Polymerase acidic protein (PA) in Influenza A virus

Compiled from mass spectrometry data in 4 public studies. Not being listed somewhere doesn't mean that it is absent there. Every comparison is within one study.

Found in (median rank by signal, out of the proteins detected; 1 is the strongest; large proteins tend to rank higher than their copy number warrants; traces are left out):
- A549 cells (Homo sapiens with Influenza A virus): no. 200 of 6800 (2 studies, 130 to 270)
- iPSC-derived neurons (Homo sapiens with Influenza A virus): no. 1600 of 8200 (1 study)

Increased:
- PR8 wild-type influenza A virus infection vs mock, in human A549 cells: 420× (n=6)
- PR8 virus with NS1 F103/M106 infection vs mock, in human A549 cells: 630× (n=6)
- NS1 G184R vs NS1 G184 virus (S103/I106 background), in human A549 cells: 1.6× (n=6)
- influenza A virus infection (18 h) vs mock, in human A549 cells: 19× (n=3)

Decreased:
- NS1 G184R vs NS1 G184 virus (dsRNA-binding mutant, F103/M106 background), in human A549 cells: 3× (n=6)

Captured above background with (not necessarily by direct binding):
- PB2-FLAG virus pull-down vs untagged virus pull-down, in wild-type cells, in anti-FLAG pull-downs from human haploid cells infected with influenza A/PR8 virus: 67× (n=9)
- PB2-FLAG virus pull-down vs untagged virus pull-down, in ANP32 knockout cells, in anti-FLAG pull-downs from human haploid cells infected with influenza A/PR8 virus: 1100× (n=9)